Mus musculus Epidermal growth factor receptor kinase substrate 8 (Eps8)

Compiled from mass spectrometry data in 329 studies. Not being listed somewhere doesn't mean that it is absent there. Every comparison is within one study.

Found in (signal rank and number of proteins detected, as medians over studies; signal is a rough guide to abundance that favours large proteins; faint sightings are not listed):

B16 cells  no. 320 of 5600 (1 study)
ML-1 cells  no. 660 of 7000 (1 study)
cancer-associated fibroblasts  no. 640 of 5500 (1 study)
colon epithelium (Mus musculus with Citrobacter rodentium)  no. 690 of 6300 (1 study)
LLC cells  no. 790 of 5500 (1 study)
MutuDC cells  no. 940 of 6400 (1 study)
small intestine epithelium  no. 790 of 4200 (2 studies, 770 to 810)
KPK cells  no. 750 of 3700 (1 study)
NIH-3T3 cells  no. 870 of 4900 (7 studies, 460 to 1700)
B16-F10 cells  no. 1100 of 7400 (1 study)
lung fibroblasts  no. 1100 of 7100 (1 study)
C2C12 cells  no. 1100 of 6100 (2 studies, 1000 to 1200)
KP-1 cells  no. 870 of 3600 (1 study)
urine  no. 360 of 640 (1 study)
colon epithelial cells  no. 1100 of 5800 (4 studies, 510 to 2200)
cecal submucosal edema  no. 710 of 2100 (1 study)
TtT/GF cells  no. 740 of 2000 (1 study)
mesangial cells  no. 1000 of 3500 (1 study)
macrophages  no. 1300 of 5500 (2 studies)
RIL-175 cells  no. 770 of 1900 (1 study)
colonic mucus  no. 700 of 1500 (1 study)
small intestine  no. 1400 of 6000 (2 studies, 1100 to 1700)
midbrain  no. 1300 of 5100 (1 study)
lung tumor  no. 1300 of 5000 (2 studies, 440 to 2300)
large intestine  no. 1600 of 7300 (1 study)
IMG microglial cells  no. 1700 of 7700 (2 studies, 1500 to 1900)
kidney medullary cells  no. 1300 of 4200 (1 study)
mammary tumor cells  no. 1000 of 2700 (1 study)
spermatogonia  no. 1800 of 7300 (1 study)
CT26 cells  no. 950 of 2100 (1 study)
pancreatic cancer organoids  no. 1500 of 5100 (1 study)
late 1-cell embryo  no. 1500 of 5200 (2 studies, 1300 to 1800)
intestine  no. 1900 of 7600 (3 studies, 1300 to 2100)
MII oocytes  no. 1600 of 5200 (2 studies, 1400 to 1800)
intestinal organoids  no. 1500 of 4600 (3 studies, 1200 to 2500)
dorsal root ganglion macrophages  no. 940 of 1900 (1 study)
MIN6 cells  no. 2000 of 8300 (1 study)
late 2-cell embryo  no. 1600 of 5200 (2 studies, 1300 to 1900)
primary neurons  no. 2200 of 9200 (1 study)
peritoneal macrophages  no. 1900 of 6800 (1 study)
intestinal epithelial cells  no. 1900 of 7300 (1 study)
immortalized bone marrow-derived macrophages  no. 1600 of 4800 (2 studies, 1500 to 1600)
fibroblasts  no. 2100 of 7900 (1 study)
brain endothelial cells  no. 1700 of 5500 (1 study)
spinal cord neural stem cells  no. 1700 of 5400 (1 study)
kidney tubules  no. 1800 of 6100 (2 studies, 1800 to 1900)
jejunum  no. 1800 of 5400 (3 studies, 1300 to 2400)
lung tumor-derived cells  no. 1000 of 1800 (1 study)
tenocytes  no. 1900 of 6200 (1 study)
glomeruli  no. 2400 of 9700 (1 study)
1-cell embryo  no. 1200 of 2500 (1 study)
iKras PDAC cells  no. 1800 of 5100 (1 study)
gonadal white adipocytes  no. 2200 of 7600 (1 study)
bone marrow-derived macrophages  no. 2000 of 6400 (4 studies, 910 to 3500)
Pfa1 cells  no. 1700 of 4100 (1 study)
full-grown oocytes  no. 1500 of 3200 (2 studies, 920 to 2000)
oocytes  no. 1600 of 3600 (4 studies, 640 to 2600)
cerebellum  no. 2000 of 5700 (8 studies, middle half 1700 to 2400)
MEF cells  no. 1900 of 5100 (1 study)
thalamus  no. 2600 of 8800 (1 study)
kidney cortex  no. 1200 of 1800 (1 study)
BMA3.1A7 cells  no. 2100 of 5500 (1 study)
neural stem cells  no. 1800 of 4000 (1 study)
peritoneal exudate cells  no. 1900 of 4700 (1 study)
hippocampal neurons  no. 2400 of 7300 (2 studies, 2400 to 2500)
kidney  no. 2200 of 5800 (19 studies, middle half 1700 to 2700)
ileum  no. 2300 of 6100 (1 study)
pericytes  no. 2100 of 5000 (1 study)
4-cell embryo  no. 1800 of 3600 (2 studies, 1400 to 2200)
E0771 cells  no. 2300 of 6000 (1 study)
pancreatic cancer cells  no. 2600 of 7100 (1 study)
renal proximal tubule cells  no. 1400 of 2000 (1 study)
gonadal adipose tissue  no. 2500 of 6400 (1 study)
2-cell embryo  no. 1500 of 2200 (1 study)
embryonic fibroblasts  no. 2400 of 5900 (20 studies, middle half 2000 to 3000)
lung adenocarcinoma cells  no. 2300 of 5500 (1 study)
spinal cord stem cell cultures  no. 2200 of 4900 (1 study)
brain  no. 2600 of 6600 (21 studies, middle half 2100 to 3100)
diaphragm  no. 2500 of 6100 (1 study)
prefrontal cortex  no. 2400 of 5600 (4 studies, 1600 to 2900)
cardiac endothelial cells  no. 1500 of 2100 (1 study)
hypothalamus  no. 2600 of 6600 (4 studies, 2200 to 4100)
alveolar type 2 cells  no. 2000 of 3700 (1 study)
colon (Mus musculus with Citrobacter rodentium)  no. 2200 of 4700 (1 study)
glomerulus  no. 2600 of 6200 (4 studies, 1900 to 3100)
epididymal white adipose tissue  no. 2600 of 6200 (3 studies, 1500 to 4100)
Hoxb8-derived macrophages  no. 2400 of 5100 (2 studies, 2000 to 2800)
bone marrow-derived dendritic cells (Mus musculus with Murine coronavirus)  no. 1700 of 2600 (1 study)
nucleus pulposus  no. 2200 of 4300 (1 study)
astrocytes  no. 2700 of 6200 (1 study)
forebrain  no. 3000 of 7600 (1 study)
RAW264.7 cells  no. 2500 of 5100 (4 studies, 700 to 3700)
intestinal crypts  no. 2200 of 4100 (1 study)
bone marrow-derived dendritic cells  no. 1900 of 2900 (2 studies, 1600 to 2200)
skin fibroblasts  no. 2600 of 5400 (1 study)
brainstem  no. 2500 of 5000 (2 studies, 2100 to 2900)
LM3 cells  no. 2700 of 5800 (1 study)
cecum  no. 2300 of 4200 (1 study)
retina  no. 2500 of 4800 (7 studies, 660 to 4300)
BV-2 cells  no. 2800 of 6100 (4 studies, 1600 to 3200)
striatum  no. 3100 of 7200 (4 studies, 1500 to 3800)
J774A.1 cells  no. 2800 of 5900 (1 study)
pancreatic islets  no. 3400 of 8400 (3 studies, 2900 to 4100)
Th2 cells  no. 3100 of 7100 (1 study)
visceral adipose tissue  no. 2900 of 6300 (2 studies, 2500 to 3300)
spinal cord  no. 2700 of 5300 (2 studies, 2200 to 3100)
subcutaneous white adipose tissue  no. 2900 of 6100 (3 studies, 2000 to 3400)
embryonic stem cells  no. 2600 of 5100 (18 studies, middle half 2400 to 3100)
pancreas  no. 3200 of 7400 (2 studies, 2700 to 3700)
cerebral cortex  no. 3100 of 6800 (7 studies, 2800 to 4600)
cortical GFP-negative cells  no. 2600 of 4700 (1 study)
cortical neurons  no. 3200 of 6900 (3 studies, 1400 to 4000)
primary myoblasts  no. 2700 of 5000 (2 studies)
subcutaneous adipose tissue  no. 3000 of 6200 (2 studies, 2400 to 3700)
preosteoclasts  no. 2800 of 5600 (1 study)
hippocampus  no. 3000 of 5800 (15 studies, middle half 2500 to 3500)
proximal colon  no. 3000 of 5900 (1 study)
peritoneal mast cells  no. 2700 of 4700 (1 study)
distal colon  no. 3000 of 6000 (1 study)
spleen  no. 3500 of 8100 (7 studies, 2700 to 4600)
kidney glomerulus  no. 3700 of 8800 (1 study)
spinal cord macrophages  no. 3600 of 8400 (1 study)
stomach  no. 3400 of 7400 (2 studies, 2200 to 4700)
colon  no. 2800 of 4800 (7 studies, 1400 to 3800)
N9 microglia  no. 3200 of 6300 (1 study)
dentate gyrus  no. 2800 of 4700 (1 study)
neural retina  no. 3200 of 6200 (2 studies, 2800 to 3700)
right atrium  no. 3100 of 5500 (2 studies, 2900 to 3200)
Paneth cells (Mus musculus with Salmonella enterica)  no. 2800 of 4600 (1 study)
Paneth cells  no. 2900 of 4600 (1 study)
left atrium  no. 3100 of 5300 (2 studies)
adipose tissue  no. 3500 of 6500 (1 study)
CLU177 cells  no. 2800 of 4100 (1 study)
alveolar macrophages  no. 2700 of 4000 (1 study)
nucleus accumbens  no. 3200 of 5400 (1 study)
ovary  no. 3900 of 7900 (1 study)
frontal cortex  no. 3200 of 5400 (2 studies, 2600 to 3900)
testis  no. 4000 of 8400 (3 studies, 3400 to 5500)
bone marrow pro/pre-B cells  no. 2800 of 4200 (1 study)
heart  no. 3100 of 4900 (3 studies, 2500 to 3800)
Hepa 1-6 cells  no. 3000 of 4500 (1 study)
sciatic nerve  no. 3800 of 7000 (3 studies, 3300 to 3900)
lung  no. 3800 of 7000 (9 studies, middle half 2700 to 4300)
brown adipose tissue  no. 3500 of 6000 (4 studies, 3200 to 4200)
CGR8 cells  no. 3500 of 6000 (1 study)
podocytes  no. 4100 of 7400 (1 study)
skeletal muscle  no. 3800 of 6600 (2 studies, 2900 to 4800)
heart left ventricle  no. 3400 of 5100 (1 study)
pancreatic epithelial cells  no. 3500 of 5400 (1 study)
paw skin  no. 4000 of 6900 (2 studies, 3500 to 4500)
Th17 cells  no. 3900 of 6000 (1 study)
cytotoxic T cells  no. 4100 of 6600 (1 study)
blood myeloid cells  no. 4000 of 6000 (1 study)
liver  no. 4600 of 7900 (5 studies, 3800 to 6200)
spermatocytes  no. 4600 of 7000 (1 study)
microglia  no. 4800 of 7400 (3 studies, 500 to 4900)
embryo head  no. 4900 of 7400 (1 study)
hepatoma cells  no. 5500 of 8600 (1 study)
dorsal root ganglion  no. 5800 of 8800 (2 studies, 5100 to 6500)

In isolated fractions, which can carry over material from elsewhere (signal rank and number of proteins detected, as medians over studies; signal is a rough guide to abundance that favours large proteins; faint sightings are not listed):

liver, extracellular matrix  no. 360 of 2800 (1 study)
embryonic fibroblasts, chromatin gradient fraction 4  no. 310 of 1900 (1 study)
B16-F10 cells, extracellular vesicles  no. 320 of 1500 (1 study)
B16-F1R2 cells, extracellular vesicles  no. 340 of 1500 (1 study)
cancer-associated fibroblasts, culture medium  no. 540 of 3400 (1 study)
B16-F1 cells, extracellular vesicles  no. 430 of 1500 (1 study)
C2C12 cells, nucleus  no. 950 of 5800 (1 study)
RAW264.7 cells, phagosomes  no. 680 of 2800 (1 study)
C2C12 cells, cytoplasm  no. 1200 of 6900 (1 study)
intestinal organoids, mitochondria  no. 790 of 2700 (1 study)
E0771 LM2 cells, plasma membrane  no. 980 of 3300 (1 study)
gonadal white adipocytes, culture medium  no. 1900 of 6900 (1 study)
kidney, nuclear extract  no. 2100 of 7200 (1 study)
cerebral cortex, synaptoneurosomes  no. 2400 of 8600 (1 study)
brain microvessels, microvascular fragments  no. 2600 of 9100 (1 study)

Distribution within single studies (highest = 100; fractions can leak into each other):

right atrium 100, left atrium 78, right ventricle 30, left ventricle 26
mesangial cells 100
MII oocytes 100, late 1-cell embryo 99, late 2-cell embryo 88, 4-cell embryo 76, down to blastocyst 22
BV-2 cells 100, microglia 6, cultured microglia 2
cerebellum 100, hippocampus 46, cerebral cortex 39
kidney 100, brain 69, liver 35
small intestine 100, kidney 80, large intestine 77, brain 73, down to bone marrow 17
dorsal spinal cord 100, sciatic nerve 57, paw skin 41, dorsal root ganglion 36
fractions of 4T1 cells: small extracellular vesicles 100, large extracellular vesicles 30, motile vesicles 18, 2800 g pellet 17, down to blebbisomes 16

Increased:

TLR9 ligand added vs none, in wild-type B cells stimulated with anti-IgM and anti-CD40, in splenic CD23+ B cells from mice, purified and stimulated in vitro: 2.7-fold (n=4)
TLR9 ligand added vs none, in Rock1 knockout B cells stimulated with anti-IgM and anti-CD40, in splenic CD23+ B cells from mice, purified and stimulated in vitro: 2.6-fold (n=4)
anti-CD40 + IL-4 (40 h) vs naive, in B cells purified from lymph nodes of adult C57BL/6 mice: quantified only in CD40 + IL-4 (n=3)
Compound 27 Elovl1 inhibitor (5 days) vs vehicle, in cytoplasmic fraction of bone marrow cells from INR leukemic mice co-cultured with bone marrow endothelial cells: 1.7-fold (n=3)
Compound 27 Elovl1 inhibitor (7 days) vs vehicle, in membrane fraction of bone marrow cells from INR leukemic mice co-cultured with bone marrow endothelial cells: 1.9-fold (n=3)
24 h starvation vs untreated, in cultured Kras-driven mouse cancer cells (PMXS vector control line): 1.3-fold (n=3)
C. rodentium-attached vs non-attached cells, wild-type infection at 6 dpi, in EpCAM+ colonic epithelial cells sorted from distal colon of C57BL/6 mice: 1.4-fold (n=3)
2iL to serum/LIF for 1 day vs 2iL, in mouse E14Tg2a embryonic stem cells: 1.5-fold (n=3)
CHIR99021 only (PD0325901 withdrawn) for 1 day vs 2iL, in mouse E14Tg2a embryonic stem cells: 1.7-fold (n=3)
CHIR99021 only (PD0325901 withdrawn) for 3 days vs 2iL, in mouse E14Tg2a embryonic stem cells: 1.9-fold (n=3)
Lsd1 knockout vs wild type, in mouse CCE embryonic stem cells: 2-fold (n=4)
4 weeks high-fat diet then 4 weeks chow vs 8 weeks regular chow, in epididymal visceral white adipose tissue of mice: quantified only in HFD then chow (n=5)
Kras G12D induction (doxycycline 24 h) vs uninduced, in organic phase (non-RNA-bound) protein fraction (OOPS) of mouse iKras pancreatic ductal adenocarcinoma cells: 1.9-fold (n=8)
4 weeks vs 1 week of age, in kidney of C57BL/6J mice: 1.5-fold (n=10)
HCC recurrence vs no recurrence, in distant normal liver tissue of mice with hepatocellular carcinoma: 1.6-fold (n=7)
Neisseria OMVs (50 µg/mL, 24 h) vs PBS, in mouse macrophages in culture: 1.6-fold (n=3)
osmotic stress (sucrose 450 mosm/L, 24 h) vs control medium, both mock transfected, in mouse embryonic fibroblast (MEF) cells: 2.9-fold (n=5)
osmotic stress (sucrose 450 mosm/L, 24 h) vs control medium, both Bpgm knockdown, in mouse embryonic fibroblast (MEF) cells: 3-fold (n=5)
Erk1 R84H vs wild-type Erk1, day 1, in NIH3T3 mouse fibroblast stable clones expressing human Erk1: 1.5-fold (n=3)
Erk1 R84S vs wild-type Erk1, day 3, in NIH3T3 mouse fibroblast stable clones expressing human Erk1: 1.8-fold (n=3)
Erk1 R84H vs wild-type Erk1, day 3, in NIH3T3 mouse fibroblast stable clones expressing human Erk1: 1.9-fold (n=3)
postnatal day 10 vs day 5, in oocytes isolated from mouse ovaries: 1.8-fold (n=6)
postnatal day 15 vs day 10, in oocytes isolated from mouse ovaries: 1.6-fold (n=6)
IFN-γ and LPS (24 h) vs untreated, in mouse RAW264.7 macrophage cell line: 2.1-fold (n=3, technical repeats)
old (20 months) vs young (3 months), in right ventricle of male C57BL/6J mice: 1.5-fold (n=5)
zygotene vs leptotene spermatocytes, in sorted male germ cells from mouse testis: 2.2-fold (n=3)
Mov10l1 conditional knockout vs littermate control, in testes of adult mice: 3.2-fold (n=5)
NHWD870 (4 mg/kg, 3 weeks) vs untreated, in testis of six-week-old male C57 mice: 1.5-fold (n=3)

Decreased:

trametinib plus nintedanib (3 days) vs untreated, in secreted proteins in concentrated culture supernatant of mouse 9091 pancreatic cancer cells: 4.2-fold (n=3)
trametinib plus nintedanib (7 days) vs untreated, in secreted proteins in concentrated culture supernatant of mouse 9091 pancreatic cancer cells: 6.3-fold (n=3)
blastocyst vs full-grown oocyte, in blastocysts from C57BL/6J female x PWK/PhJ male mice, cultured in vitro from 8-cell embryos vs full-grown oocytes of C57BL/6J female mice: quantified only in Full-grown oocyte (n=2)
leukemia with homozygous mutant IL7R vs control pro/pre-B cells, in sorted CD45-intermediate B220-intermediate IgM-negative pro- and pre-B cell precursors from bone marrow of mice: 2.3-fold (n=3)
Igf2 GGCT motif deletion vs wild type, in C2C12 mouse myoblast cell lysates: 2.3-fold
day 3 vs day 0 of reprogramming, wild-type, in mouse embryonic fibroblasts and early iPSC colonies during reprogramming with Yamanaka factors: 2.2-fold (n=3)
day 3 vs day 0 of reprogramming, CYLD-deficient, in mouse embryonic fibroblasts and early iPSC colonies during reprogramming with Yamanaka factors: 1.8-fold (n=3)
48 h of epiblast-like cell induction vs untreated, in mouse embryonic stem cells (E14TG2a) differentiated towards epiblast-like cells: 2-fold (n=4)
72 h of epiblast-like cell induction vs untreated, in mouse embryonic stem cells (E14TG2a) differentiated towards epiblast-like cells: 2.9-fold (n=4)
serum/LIF steady state vs 2iL ground state, in mouse E14Tg2a embryonic stem cells: 4.1-fold (n=3)
epiblast-like stem cells (72 h) vs 2iL ground state, in mouse E14Tg2a embryonic stem cells: 2-fold (n=3)
wild-type LSD1 rescue vs Lsd1 knockout, in mouse CCE embryonic stem cells: 2.2-fold (n=4)
catalytic-mutant LSD1 (A540E/K662A) rescue vs Lsd1 knockout, in mouse CCE embryonic stem cells: 1.8-fold (n=4)
96 h vs 0 h, in mouse embryonic stem cell-derived gastruloids: 2.1-fold (n=3)
120 h vs 0 h, in mouse embryonic stem cell-derived gastruloids: quantified only in 0 h (n=3)
LPS (24 h) vs untreated, in immortalized mouse macrophages (wild type): 3.2-fold (n=3)
lorlatinib vs DMSO, in mouse lung tumor-derived cells expressing Eml4-Alk variant 1: quantified only in V1 DMSO (n=4)
Ndufs4 knockout vs non-targeting control, in allograft tumors of mouse melanoma cells grown in C57BL/6 mice: 1.7-fold (n=4)
tirapazamine-resistant subline (kept in 5 µM tirapazamine) vs parental line, in mouse MH22a hepatoma cells: 2.7-fold (n=3)
4F mini-oocytes (day 21) vs in vivo fully grown oocytes, in oocyte-like cells (mini-oocytes) induced in culture from mouse embryonic stem cells vs fully grown oocytes collected from ovaries of mice: 7.7-fold (n=3)
8F mini-oocytes (day 21) vs in vivo fully grown oocytes, in oocyte-like cells (mini-oocytes) induced in culture from mouse embryonic stem cells vs fully grown oocytes collected from ovaries of mice: 5.9-fold (n=3)
postnatal day 5 vs day 2, in oocytes isolated from mouse ovaries: 2.1-fold (n=6)
ERK inhibitor (24 h) vs DMSO, in primary myoblasts isolated from mouse gastrocnemius muscle and expanded in culture: quantified only in DMSO control (n=3)
round spermatids vs late diplotene spermatocytes, in sorted male germ cells from mouse testis: 3.9-fold (n=3)

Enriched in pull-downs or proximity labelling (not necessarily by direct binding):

FLAG-C18ORF25 pull-down vs FLAG-GFP alone, basal state, in anti-FLAG pull-downs from mouse C2C12 myotubes expressing FLAG-C18ORF25 vs anti-FLAG pull-downs from mouse C2C12 myotubes expressing FLAG-GFP: 2-fold (n=4)
GFP-Eps8 pull-down vs GFP alone, both untreated, in anti-GFP pull-downs from mouse CAD cells: 210-fold (n=5)
GFP-Eps8 pull-down vs GFP alone, both treated with 50 µM CK-666 for 1 h, in anti-GFP pull-downs from mouse CAD cells: 300-fold (n=5)
GFP-Eps8-deltaCAP pull-down vs GFP alone, both DMSO, in GFP-trap pull-downs from mouse CAD cells: 320-fold (n=4)
GFP-Eps8-deltaBUN pull-down vs GFP alone, both DMSO, in GFP-trap pull-downs from mouse CAD cells: 350-fold (n=5)
EGFP-Fis1 pull-down vs EGFP-OMP25 pull-down, in anti-GFP pull-downs from mouse fibroblasts expressing EGFP-tagged bait: quantified only in Fis1 bait (n=3)
Homer1 intrabody-TurboID vs control TurboID, in biotinylated proteins captured from hippocampal CA1 pyramidal neurons of mice: 3.7-fold (n=4)
BirA*-palladin proximity labelling vs BirA* control, in streptavidin pull-downs of biotinylated proteins from mouse im-PSC-C2 pancreatic fibroblasts: quantified only in Palladin bait (n=3)
APEX2 labeling vs APEX2-negative control, in streptavidin pull-downs from striatum of adult mice with APEX2 expressed in dopaminergic neurons: quantified only in Str APEX2 (n=4)
Anxa1-Cre APEX2 pull-down vs Cre-negative control, Lrrk2 G2019S vehicle, in streptavidin pull-downs of APEX2-biotinylated proteins from the striatum of adult mice with Anxa1-Cre-targeted dopamine axons: 6.9-fold (n=3)

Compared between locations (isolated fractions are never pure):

MoVes vs small EVs, in extracellular vesicles from mouse 4T1 breast cancer cells: 5-fold lower (n=3)
MoVes vs large EVs, in extracellular vesicles from mouse 4T1 breast cancer cells: 2-fold lower (n=3)
dorsal spinal cord vs dorsal root ganglia, in Mus musculus: 2.8-fold higher (n=6)
kidney vs brain, in Mus musculus: 1.4-fold higher (n=2)
kidney vs liver, ZT7, in Mus musculus nuclear extract: 3.1-fold higher (n=3)
kidney vs liver, ZT10, in Mus musculus nuclear extract: 7.6-fold higher (n=3)
left atrium vs left ventricle, in heart tissue of mice: 3-fold higher (n=3)
liver vs brain, in Mus musculus: 2-fold lower (n=2)
lung vs liver, ZT10, in Mus musculus nuclear extract: 5.3-fold higher (n=3)
mesangial cells vs endothelial cells, in Mus musculus: quantified only in mesangial (n=5)
sorted mast cells vs total peritoneal exudate cells, in Mus musculus: 2-fold lower (n=6)
pDC vs cDC2, in Mus musculus: quantified only in cDC2 (n=4)
right atrium vs right ventricle, in heart tissue of mice: 3.3-fold higher (n=3)
epithelial cell-enriched fraction vs whole jejunum tissue, in Mus musculus: 2.4-fold higher (n=9)
TIS vs parental cell lysate, in Mus musculus T-cell blasts: 8.4-fold higher (n=3)
TIS vs parental cell lysate, in Mus musculus T-cell blasts: 11-fold higher (n=3)

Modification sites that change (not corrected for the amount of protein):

S546 phosphorylation (Q08509): HBSS starvation (1 h) vs fed DMEM, in ULK1-re-expressing cells, in ULK1/ULK2 double knockout mouse embryonic fibroblasts: 1.9-fold lower (n=5)
S658 phosphorylation (Q08509): chronic insulin vs untreated, both insulin-stimulated, in mouse 3T3-L1 adipocytes differentiated in culture: 1.9-fold higher (n=4)
S658 phosphorylation (Q08509): dexamethasone vs untreated, both insulin-stimulated, in mouse 3T3-L1 adipocytes differentiated in culture: 1.9-fold lower (n=4)
S658 phosphorylation (Q08509): HBSS starvation (1 h) vs fed DMEM, in ULK1-re-expressing cells, in ULK1/ULK2 double knockout mouse embryonic fibroblasts: 2.3-fold lower (n=5)
S658 phosphorylation (Q08509): BVD-523 vs no inhibitor, Erk1 R84S, day 3, in mouse NIH3T3 cell clones stably expressing human Erk1: 2.5-fold lower (n=3)
S658 phosphorylation (Q08509): Fgfr2 lacking exon 18 fused to Bicc1 vs full-length Fgfr2 fused to Bicc1, in mouse NMuMG mammary epithelial cells stably expressing the indicated construct: 1.6-fold higher (n=3)
S661 phosphorylation (Q08509): 32 °C vs 37 °C, both in 350 mOsm/l medium, in quiescent primary lung fibroblasts from mice, grown to confluence in culture: 1.5-fold lower (n=2)
S684 phosphorylation (Q08509): HBSS starvation (1 h) vs fed DMEM, in ULK1-re-expressing cells, in ULK1/ULK2 double knockout mouse embryonic fibroblasts: 3.7-fold lower (n=5)
S684 phosphorylation (Q08509): 4OHT induction of cRAF-ErT2 (2 h) vs non-induced, both with DMSO, in Erk1-knockout, Erk2-null mouse embryonic stem cells expressing analogue-sensitive Erk2 Q103A and inducible cRAF-ErT2: 1.6-fold higher (n=3)
S684 phosphorylation (Q08509): day 3 vs day 1 after plating, Erk1 R84H, in mouse NIH3T3 cell clones stably expressing human Erk1: 5.6-fold lower (n=3)
S684 phosphorylation (Q08509): day 3 vs day 1 after plating, Erk1 R84S, in mouse NIH3T3 cell clones stably expressing human Erk1: 2.6-fold lower (n=3)
S684 phosphorylation (Q08509): BVD-523 vs no inhibitor, wild-type Erk1, day 3, in mouse NIH3T3 cell clones stably expressing human Erk1: 3.8-fold lower (n=3)
S684 phosphorylation (Q08509): BVD-523 vs no inhibitor, Erk1 R84S, day 3, in mouse NIH3T3 cell clones stably expressing human Erk1: 5-fold lower (n=3)
S810 phosphorylation (Q08509): day 3 vs day 1 after plating, Erk1 R84H, in mouse NIH3T3 cell clones stably expressing human Erk1: 3.7-fold lower (n=3)
S814 phosphorylation (Q08509): BVD-523 vs no inhibitor, wild-type Erk1, day 3, in mouse NIH3T3 cell clones stably expressing human Erk1: 2.3-fold lower (n=3)
T317 phosphorylation (Q08509): day 3 vs day 1 after plating, Erk1 R84S, in mouse NIH3T3 cell clones stably expressing human Erk1: 3-fold lower (n=3)
T317 phosphorylation (Q08509): BVD-523 vs no inhibitor, Erk1 R84S, day 3, in mouse NIH3T3 cell clones stably expressing human Erk1: 2-fold lower (n=3)
T515 phosphorylation (Q08509): high KCl (56 mM, 5 min) vs low KCl (5.6 mM, 5 min), in cultured hippocampal neurons from mouse embryos (DIV21): 6.4-fold lower (n=4)
Y484 phosphotyrosine (Q08509): Fgfr2 lacking exon 18 vs full-length Fgfr2, in mouse NMuMG mammary epithelial cells stably expressing the indicated construct: 3.6-fold higher (n=3)
Y497 phosphotyrosine (Q08509): Fgfr2 lacking exon 18 vs full-length Fgfr2, in mouse NMuMG mammary epithelial cells stably expressing the indicated construct: quantified only in Fgfr2-dE18 (n=3)
Y524 phosphotyrosine (Q08509): Fgfr2 lacking exon 18 vs full-length Fgfr2, in mouse NMuMG mammary epithelial cells stably expressing the indicated construct: 2.9-fold higher (n=3)
Y601 phosphotyrosine (Q08509): Fgfr2 lacking exon 18 vs full-length Fgfr2, in mouse NMuMG mammary epithelial cells stably expressing the indicated construct: 3.4-fold higher (n=3)
Y612 phosphotyrosine (Q08509): Fgfr2 lacking exon 18 vs full-length Fgfr2, in mouse NMuMG mammary epithelial cells stably expressing the indicated construct: 2.5-fold higher (n=3)